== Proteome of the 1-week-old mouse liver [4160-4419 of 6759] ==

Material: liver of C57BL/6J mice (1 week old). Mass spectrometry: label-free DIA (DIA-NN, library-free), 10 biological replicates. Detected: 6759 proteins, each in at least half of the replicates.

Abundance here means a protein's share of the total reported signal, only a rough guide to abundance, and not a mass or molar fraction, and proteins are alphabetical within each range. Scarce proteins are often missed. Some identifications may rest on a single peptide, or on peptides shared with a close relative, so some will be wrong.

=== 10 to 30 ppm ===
{"symbol": "Aacs", "protein_name": "Acetoacetyl-CoA synthetase"}
{"symbol": "Aasdhppt", "protein_name": "L-aminoadipate-semialdehyde dehydrogenase-phosphopantetheinyl transferase"}
{"symbol": "Abcc3", "protein_name": "ATP-binding cassette sub-family C member 3"}
{"symbol": "Acox3", "protein_name": "Peroxisomal acyl-coenzyme A oxidase 3"}
{"symbol": "Actr1b", "protein_name": "Beta-centractin"}
{"symbol": "Acyp2", "protein_name": "Acylphosphatase-2"}
{"symbol": "Adap1", "protein_name": "ArfGAP with dual PH domains 1"}
{"symbol": "Ank1", "protein_name": "Ankyrin-1"}
{"symbol": "Ankrd31", "protein_name": "Ankyrin repeat domain-containing protein 31"}
{"symbol": "Ap3s1", "protein_name": "AP-3 complex subunit sigma-1"}
{"symbol": "Arhgap35", "protein_name": "Rho GTPase-activating protein 35"}
{"symbol": "Arl2", "protein_name": "ADP-ribosylation factor-like protein 2"}
{"symbol": "Armc8", "protein_name": "Armadillo repeat-containing protein 8"}
{"symbol": "Ascc1", "protein_name": "Activating signal cointegrator 1 complex subunit 1"}
{"symbol": "Atg16l1", "protein_name": "Autophagy-related protein 16-1"}
{"symbol": "Atp1a4", "protein_name": "Sodium/potassium-transporting ATPase subunit alpha-4"}
{"symbol": "Atp2c1", "protein_name": "Calcium-transporting ATPase type 2C member 1"}
{"symbol": "Atrx", "protein_name": "Transcriptional regulator ATRX"}
{"symbol": "Bad", "protein_name": "Bcl2-associated agonist of cell death"}
{"symbol": "C1qb", "protein_name": "Complement C1q subcomponent subunit B"}
{"symbol": "Capn8", "protein_name": "Calpain-8"}
{"symbol": "Carmil1", "protein_name": "F-actin-uncapping protein LRRC16A"}
{"symbol": "Ccny", "protein_name": "Cyclin-Y"}
{"symbol": "Cd302", "protein_name": "CD302 antigen"}
{"symbol": "Cdc40", "protein_name": "Pre-mRNA-processing factor 17"}
{"symbol": "Cdc73", "protein_name": "Parafibromin"}
{"symbol": "Cdh5", "protein_name": "Cadherin-5"}
{"symbol": "Cdk4", "protein_name": "Cyclin-dependent kinase 4"}
{"symbol": "Chchd7", "protein_name": "Coiled-coil-helix-coiled-coil-helix domain-containing protein 7"}
{"symbol": "Chm", "protein_name": "Rab proteins geranylgeranyltransferase component A 1"}
{"symbol": "Chmp6", "protein_name": "Charged multivesicular body protein 6"}
{"symbol": "Cnot10", "protein_name": "CCR4-NOT transcription complex subunit 10"}
{"symbol": "Cnot2", "protein_name": "CCR4-NOT transcription complex subunit 2"}
{"symbol": "Cog4", "protein_name": "Conserved oligomeric Golgi complex subunit 4"}
{"symbol": "Coq8b", "protein_name": "Atypical kinase COQ8B, mitochondrial"}
{"symbol": "Cox6a2", "protein_name": "Cytochrome c oxidase subunit 6A2, mitochondrial"}
{"symbol": "Cpsf2", "protein_name": "Cleavage and polyadenylation specificity factor subunit 2"}
{"symbol": "Crlf3", "protein_name": "Cytokine receptor-like factor 3"}
{"symbol": "Crnkl1", "protein_name": "Crooked neck-like protein 1"}
{"symbol": "Cst6", "protein_name": "Cystatin E/M"}
{"symbol": "Ctso", "protein_name": "Cathepsin O"}
{"symbol": "Ctu2", "protein_name": "Cytoplasmic tRNA 2-thiolation protein 2"}
{"symbol": "Cwc22", "protein_name": "Pre-mRNA-splicing factor CWC22 homolog"}
{"symbol": "Cyp2a5", "protein_name": "Cytochrome P450 2A5"}
{"symbol": "Dcaf11", "protein_name": "DDB1- and CUL4-associated factor 11"}
{"symbol": "Dennd5b", "protein_name": "DENN domain-containing protein 5B"}
{"symbol": "Dgat2", "protein_name": "Diacylglycerol O-acyltransferase 2"}
{"symbol": "Dhrs3", "protein_name": "Short-chain dehydrogenase/reductase 3"}
{"symbol": "Dhx29", "protein_name": "ATP-dependent RNA helicase DHX29"}
{"symbol": "Diaph2", "protein_name": "Protein diaphanous homolog 2"}
{"symbol": "Dnase2", "protein_name": "Deoxyribonuclease-2-alpha"}
{"symbol": "Dock2", "protein_name": "Dedicator of cytokinesis protein 2"}
{"symbol": "Dock9", "protein_name": "Dedicator of cytokinesis protein 9"}
{"symbol": "Dqx1", "protein_name": "ATP-dependent RNA helicase homolog DQX1"}
{"symbol": "Drap1", "protein_name": "Dr1-associated corepressor"}
{"symbol": "Dusp28", "protein_name": "Dual specificity phosphatase 28"}
{"symbol": "Ecsit", "protein_name": "Evolutionarily conserved signaling intermediate in Toll pathway, mitochondrial"}
{"symbol": "Edem3", "protein_name": "ER degradation-enhancing alpha-mannosidase-like protein 3"}
{"symbol": "Eln", "protein_name": "Elastin"}
{"symbol": "Emg1", "protein_name": "Ribosomal RNA small subunit methyltransferase NEP1"}
{"symbol": "Enpp4", "protein_name": "Bis(5'-adenosyl)-triphosphatase enpp4"}
{"symbol": "Exoc5", "protein_name": "Exocyst complex component 5"}
{"symbol": "Exosc4", "protein_name": "Exosome complex component RRP41"}
{"symbol": "Exosc5", "protein_name": "Exosome complex component RRP46"}
{"symbol": "F13b", "protein_name": "Coagulation factor XIII B chain"}
{"symbol": "Fgf1", "protein_name": "Fibroblast growth factor 1"}
{"symbol": "Fnbp1", "protein_name": "Formin-binding protein 1"}
{"symbol": "Folr2", "protein_name": "Folate receptor beta"}
{"symbol": "Gabpa", "protein_name": "GA-binding protein alpha chain"}
{"symbol": "Gatad2b", "protein_name": "Transcriptional repressor p66-beta"}
{"symbol": "Golga1", "protein_name": "Golgin subfamily A member 1"}
{"symbol": "Gpat3", "protein_name": "Glycerol-3-phosphate acyltransferase 3"}
{"symbol": "Gpcpd1", "protein_name": "Glycerophosphocholine phosphodiesterase GPCPD1"}
{"symbol": "Gprc5c", "protein_name": "G-protein coupled receptor family C group 5 member C"}
{"symbol": "Grid2", "protein_name": "Glutamate receptor ionotropic, delta-2"}
{"symbol": "Gtf2a1", "protein_name": "Transcription initiation factor IIA subunit 1"}
{"symbol": "H1f10", "protein_name": "H1 histone family, member X"}
{"symbol": "Hapln1", "protein_name": "Hyaluronan and proteoglycan link protein 1"}
{"symbol": "Hemgn", "protein_name": "Hemogen"}
{"symbol": "Hgfac", "protein_name": "Hepatocyte growth factor activator serine protease"}
{"symbol": "Hspa12b", "protein_name": "Heat shock 70 kDa protein 12B"}
{"symbol": "Ifi211", "protein_name": "Interferon-activable protein 211"}
{"symbol": "Inpp5d", "protein_name": "Phosphatidylinositol 3,4,5-trisphosphate 5-phosphatase 1"}
{"symbol": "Ints1", "protein_name": "Integrator complex subunit 1"}
{"symbol": "Isoc2b", "protein_name": "Isochorismatase domain-containing protein 2B"}
{"symbol": "Isy1", "protein_name": "Pre-mRNA-splicing factor ISY1 homolog"}
{"symbol": "Itga6", "protein_name": "Integrin alpha-6"}
{"symbol": "Itga8", "protein_name": "Integrin alpha-8"}
{"symbol": "Itga9", "protein_name": "Integrin alpha-9"}
{"symbol": "Itpr2", "protein_name": "Inositol 1,4,5-trisphosphate-gated calcium channel ITPR2"}
{"symbol": "Keap1", "protein_name": "Kelch-like ECH-associated protein 1"}
{"symbol": "Kif19", "protein_name": "Kinesin-like protein KIF19"}
{"symbol": "Klkb1", "protein_name": "Plasma kallikrein"}
{"symbol": "Krt42", "protein_name": "Keratin, type I cytoskeletal 42"}
{"symbol": "Lgalsl", "protein_name": "Galectin-related protein"}
{"symbol": "Lnpk", "protein_name": "Endoplasmic reticulum junction formation protein lunapark"}
{"symbol": "Lnx1", "protein_name": "E3 ubiquitin-protein ligase LNX"}
{"symbol": "Lpl", "protein_name": "Lipoprotein lipase"}
{"symbol": "Lztfl1", "protein_name": "Leucine zipper transcription factor-like protein 1"}
{"symbol": "Map1s", "protein_name": "Microtubule-associated protein 1S"}
{"symbol": "Mapk6", "protein_name": "Mitogen-activated protein kinase 6"}
{"symbol": "Mapre2", "protein_name": "Microtubule-associated protein RP/EB family member 2"}
{"symbol": "Mapre3", "protein_name": "Microtubule-associated protein RP/EB family member 3"}
{"symbol": "Mastl", "protein_name": "Serine/threonine-protein kinase greatwall"}
{"symbol": "Mbd3", "protein_name": "Methyl-CpG-binding domain protein 3"}
{"symbol": "Mfap1a/Mfap1b", "protein_name": "Microfibrillar-associated protein 1A"}
{"symbol": "Mmgt1", "protein_name": "ER membrane protein complex subunit 5"}
{"symbol": "Mob2", "protein_name": "MOB kinase activator 2"}
{"symbol": "Morf4l2", "protein_name": "Mortality factor 4-like protein 2"}
{"symbol": "Mrpl54", "protein_name": "Large ribosomal subunit protein mL54"}
{"symbol": "Mrps14", "protein_name": "Small ribosomal subunit protein uS14m"}
{"symbol": "Mtif2", "protein_name": "Translation initiation factor IF-2, mitochondrial"}
{"symbol": "Muc6", "protein_name": "Mucin-6"}
{"symbol": "Naaa", "protein_name": "N-acylethanolamine-hydrolyzing acid amidase"}
{"symbol": "Nadk", "protein_name": "NAD kinase"}
{"symbol": "Nbas", "protein_name": "Neuroblastoma-amplified sequence"}
{"symbol": "Ndufaf1", "protein_name": "Complex I intermediate-associated protein 30, mitochondrial"}
{"symbol": "Ndufaf3", "protein_name": "NADH dehydrogenase [ubiquinone] 1 alpha subcomplex assembly factor 3"}
{"symbol": "Nfia", "protein_name": "Nuclear factor 1 A-type"}
{"symbol": "Nip7", "protein_name": "60S ribosome subunit biogenesis protein NIP7 homolog"}
{"symbol": "Nr2f2", "protein_name": "COUP transcription factor 2"}
{"symbol": "Ntpcr", "protein_name": "Cancer-related nucleoside-triphosphatase homolog"}
{"symbol": "Ntrk3", "protein_name": "NT-3 growth factor receptor"}
{"symbol": "Nubp2", "protein_name": "Cytosolic Fe-S cluster assembly factor NUBP2"}
{"symbol": "Olfm4", "protein_name": "Olfactomedin-4"}
{"symbol": "Ormdl1", "protein_name": "ORM1-like protein 1"}
{"symbol": "Ormdl2", "protein_name": "ORM1-like protein 2"}
{"symbol": "Osbpl8", "protein_name": "Oxysterol-binding protein-related protein 8"}
{"symbol": "Paf1", "protein_name": "RNA polymerase II-associated factor 1 homolog"}
{"symbol": "Pak1ip1", "protein_name": "p21-activated protein kinase-interacting protein 1"}
{"symbol": "Pak3", "protein_name": "Serine/threonine-protein kinase PAK 3"}
{"symbol": "Palm", "protein_name": "Paralemmin-1"}
{"symbol": "Pars2", "protein_name": "Probable proline--tRNA ligase, mitochondrial"}
{"symbol": "Pbrm1", "protein_name": "Protein polybromo-1"}
{"symbol": "Pdcl", "protein_name": "Phosducin-like protein"}
{"symbol": "Pdcl3", "protein_name": "Phosducin-like protein 3"}
{"symbol": "Pfdn4", "protein_name": "Prefoldin subunit 4"}
{"symbol": "Pi4k2a", "protein_name": "Phosphatidylinositol 4-kinase type 2-alpha"}
{"symbol": "Pigx", "protein_name": "GPI alpha-1,4-mannosyltransferase I, stabilizing subunit"}
{"symbol": "Pik3c3", "protein_name": "Phosphatidylinositol 3-kinase catalytic subunit type 3"}
{"symbol": "Pip4k2b", "protein_name": "Phosphatidylinositol 5-phosphate 4-kinase type-2 beta"}
{"symbol": "Pip4k2c", "protein_name": "Phosphatidylinositol 5-phosphate 4-kinase type-2 gamma"}
{"symbol": "Plcg1", "protein_name": "1-phosphatidylinositol 4,5-bisphosphate phosphodiesterase gamma-1"}
{"symbol": "Plek", "protein_name": "Pleckstrin"}
{"symbol": "Plekha6", "protein_name": "Pleckstrin homology domain-containing family A member 6"}
{"symbol": "Poglut1", "protein_name": "Protein O-glucosyltransferase 1"}
{"symbol": "Pold2", "protein_name": "DNA polymerase delta subunit 2"}
{"symbol": "Polr1c", "protein_name": "DNA-directed RNA polymerases I and III subunit RPAC1"}
{"symbol": "Ppp1r21", "protein_name": "Protein phosphatase 1 regulatory subunit 21"}
{"symbol": "Ppp1r9b", "protein_name": "Neurabin-2"}
{"symbol": "Ppp2r1b", "protein_name": "Serine/threonine-protein phosphatase 2A 65 kDa regulatory subunit A beta isoform"}
{"symbol": "Ppp2r5e", "protein_name": "Serine/threonine-protein phosphatase 2A 56 kDa regulatory subunit epsilon isoform"}
{"symbol": "Ppp4r2", "protein_name": "Serine/threonine-protein phosphatase 4 regulatory subunit 2"}
{"symbol": "Prox1", "protein_name": "Prospero homeobox protein 1"}
{"symbol": "Prrc2a", "protein_name": "Protein PRRC2A"}
{"symbol": "Ptdss1", "protein_name": "Phosphatidylserine synthase 1"}
{"symbol": "Ptpn2", "protein_name": "Tyrosine-protein phosphatase non-receptor type 2"}
{"symbol": "Ptrhd1", "protein_name": "Putative peptidyl-tRNA hydrolase PTRHD1"}
{"symbol": "Q80WR5", "protein_name": "UPF0688 protein C1orf174 homolog"}
{"symbol": "Q9CRC3", "protein_name": "UPF0235 protein C15orf40 homolog"}
{"symbol": "Qrich1", "protein_name": "Transcriptional regulator QRICH1"}
{"symbol": "Qsox1", "protein_name": "Sulfhydryl oxidase 1"}
{"symbol": "Rab13", "protein_name": "Ras-related protein Rab-13"}
{"symbol": "Rab4b", "protein_name": "Ras-related protein Rab-4B"}
{"symbol": "Rabep2", "protein_name": "Rab GTPase-binding effector protein 2"}
{"symbol": "Rabgap1", "protein_name": "Rab GTPase-activating protein 1"}
{"symbol": "Rabl6", "protein_name": "Rab-like protein 6"}
{"symbol": "Rala", "protein_name": "Ras-related protein Ral-A"}
{"symbol": "Rasa1", "protein_name": "RAS p21 protein activator 1"}
{"symbol": "Rasgrp2", "protein_name": "RAS guanyl-releasing protein 2"}
{"symbol": "Rbbp5", "protein_name": "Retinoblastoma-binding protein 5"}
{"symbol": "Rbm22", "protein_name": "Pre-mRNA-splicing factor RBM22"}
{"symbol": "Rbm26", "protein_name": "RNA-binding protein 26"}
{"symbol": "Rbm27", "protein_name": "RNA-binding protein 27"}
{"symbol": "Rbm42", "protein_name": "RNA-binding protein 42"}
{"symbol": "Rdh10", "protein_name": "Retinol dehydrogenase 10"}
{"symbol": "Rfc3", "protein_name": "Replication factor C subunit 3"}
{"symbol": "Rnaseh2c", "protein_name": "Ribonuclease H2 subunit C"}
{"symbol": "Rnmt", "protein_name": "mRNA cap guanine-N(7) methyltransferase"}
{"symbol": "Rrs1", "protein_name": "Ribosome biogenesis regulatory protein homolog"}
{"symbol": "Rtf1", "protein_name": "RNA polymerase-associated protein RTF1 homolog"}
{"symbol": "Scfd2", "protein_name": "Sec1 family domain-containing protein 2"}
{"symbol": "Sdsl", "protein_name": "Serine dehydratase-like"}
{"symbol": "Selenop", "protein_name": "Selenoprotein P"}
{"symbol": "Selenos", "protein_name": "Selenoprotein S"}
{"symbol": "Sipa1", "protein_name": "Signal-induced proliferation-associated protein 1"}
{"symbol": "Slain2", "protein_name": "SLAIN motif-containing protein 2"}
{"symbol": "Slc25a17", "protein_name": "Peroxisomal membrane protein PMP34"}
{"symbol": "Slc7a2", "protein_name": "Cationic amino acid transporter 2"}
{"symbol": "Smpd4", "protein_name": "Sphingomyelin phosphodiesterase 4"}
{"symbol": "Sms", "protein_name": "Spermine synthase"}
{"symbol": "Snapin", "protein_name": "SNARE-associated protein Snapin"}
{"symbol": "Snca", "protein_name": "Alpha-synuclein"}
{"symbol": "Sort1", "protein_name": "Sortilin"}
{"symbol": "Spag7", "protein_name": "Sperm-associated antigen 7"}
{"symbol": "Spast", "protein_name": "Spastin"}
{"symbol": "Sptlc1", "protein_name": "Serine palmitoyltransferase 1"}
{"symbol": "Srd5a3", "protein_name": "Polyprenal reductase"}
{"symbol": "St3gal1", "protein_name": "CMP-N-acetylneuraminate-beta-galactosamide-alpha-2,3-sialyltransferase 1"}
{"symbol": "Stam", "protein_name": "Signal transducing adapter molecule 1"}
{"symbol": "Stam2", "protein_name": "Signal transducing adapter molecule 2"}
{"symbol": "Stk10", "protein_name": "Serine/threonine-protein kinase 10"}
{"symbol": "Stra6l", "protein_name": "Stimulated by retinoic acid gene 6 protein-like"}
{"symbol": "Strbp", "protein_name": "Spermatid perinuclear RNA-binding protein"}
{"symbol": "Strip1", "protein_name": "Striatin-interacting protein 1"}
{"symbol": "Stx18", "protein_name": "Syntaxin-18"}
{"symbol": "Syne1", "protein_name": "Nesprin-1"}
{"symbol": "Tax1bp3", "protein_name": "Tax1-binding protein 3"}
{"symbol": "Tbc1d9b", "protein_name": "TBC1 domain family member 9B"}
{"symbol": "Tbcd", "protein_name": "Tubulin-specific chaperone D"}
{"symbol": "Tbk1", "protein_name": "Serine/threonine-protein kinase TBK1"}
{"symbol": "Tes", "protein_name": "Testin"}
{"symbol": "Tfb1m", "protein_name": "Dimethyladenosine transferase 1, mitochondrial"}
{"symbol": "Thoc5", "protein_name": "THO complex subunit 5 homolog"}
{"symbol": "Timm10b", "protein_name": "Mitochondrial import inner membrane translocase subunit Tim10 B"}
{"symbol": "Tlcd2", "protein_name": "TLC domain-containing protein 2"}
{"symbol": "Tle1", "protein_name": "Transducin-like enhancer protein 1"}
{"symbol": "Tmem106b", "protein_name": "Transmembrane protein 106B"}
{"symbol": "Tmem160", "protein_name": "Transmembrane protein 160"}
{"symbol": "Tmem186", "protein_name": "Transmembrane protein 186"}
{"symbol": "Tmem70", "protein_name": "Transmembrane protein 70, mitochondrial"}
{"symbol": "Tmem88", "protein_name": "Transmembrane protein 88"}
{"symbol": "Top3b", "protein_name": "DNA topoisomerase 3-beta-1"}
{"symbol": "Tppp", "protein_name": "Tubulin polymerization-promoting protein"}
{"symbol": "Tprg1l", "protein_name": "Tumor protein p63-regulated gene 1-like protein"}
{"symbol": "Tradd", "protein_name": "Tumor necrosis factor receptor type 1-associated DEATH domain protein"}
{"symbol": "Tram2", "protein_name": "Translocating chain-associated membrane protein 2"}
{"symbol": "Trappc13", "protein_name": "Trafficking protein particle complex subunit 13"}
{"symbol": "Trmt2a", "protein_name": "tRNA (uracil-5-)-methyltransferase homolog A"}
{"symbol": "Ttc23l", "protein_name": "Tetratricopeptide repeat protein 23-like"}
{"symbol": "Tuba8", "protein_name": "Tubulin alpha-8 chain"}
{"symbol": "Tut4", "protein_name": "Terminal uridylyltransferase 4"}
{"symbol": "Tut7", "protein_name": "Terminal uridylyltransferase 7"}
{"symbol": "Uba7", "protein_name": "Ubiquitin-like modifier-activating enzyme 7"}
{"symbol": "Ubap2", "protein_name": "Ubiquitin-associated protein 2"}
{"symbol": "Uhrf1", "protein_name": "E3 ubiquitin-protein ligase UHRF1"}
{"symbol": "Unc119", "protein_name": "Protein unc-119 homolog A"}
{"symbol": "Uqcc5", "protein_name": "Ubiquinol-cytochrome c reductase complex assembly factor 5"}
{"symbol": "Use1", "protein_name": "Vesicle transport protein USE1"}
{"symbol": "Usp19", "protein_name": "Ubiquitin carboxyl-terminal hydrolase 19"}
{"symbol": "Uvrag", "protein_name": "UV radiation resistance-associated protein"}
{"symbol": "Vav1", "protein_name": "Proto-oncogene vav"}
{"symbol": "Vav2", "protein_name": "Guanine nucleotide exchange factor VAV2"}
{"symbol": "Vps11", "protein_name": "Vacuolar protein sorting-associated protein 11 homolog"}
{"symbol": "Was", "protein_name": "Actin nucleation-promoting factor WAS"}
{"symbol": "Washc5", "protein_name": "WASH complex subunit 5"}
{"symbol": "Wdhd1", "protein_name": "WD repeat and HMG-box DNA-binding protein 1"}
{"symbol": "Wipf1", "protein_name": "WAS/WASL-interacting protein family member 1"}
{"symbol": "Wnk1", "protein_name": "Serine/threonine-protein kinase WNK1"}
{"symbol": "Xab2", "protein_name": "Pre-mRNA-splicing factor SYF1"}
{"symbol": "Xkr5", "protein_name": "XK-related protein 5"}
{"symbol": "Xpo4", "protein_name": "Exportin-4"}
{"symbol": "Xrcc1", "protein_name": "DNA repair protein XRCC1"}
{"symbol": "Yif1a", "protein_name": "Protein YIF1A"}
{"symbol": "Ylpm1", "protein_name": "YLP motif-containing protein 1"}
{"symbol": "Ythdc1", "protein_name": "YTH domain-containing protein 1"}
{"symbol": "Zc3h18", "protein_name": "Zinc finger CCCH domain-containing protein 18"}
{"symbol": "Zdhhc5", "protein_name": "Palmitoyltransferase ZDHHC5"}
{"symbol": "Znf638", "protein_name": "Zinc finger protein 638"}
{"symbol": "Zw10", "protein_name": "Centromere/kinetochore protein zw10 homolog"}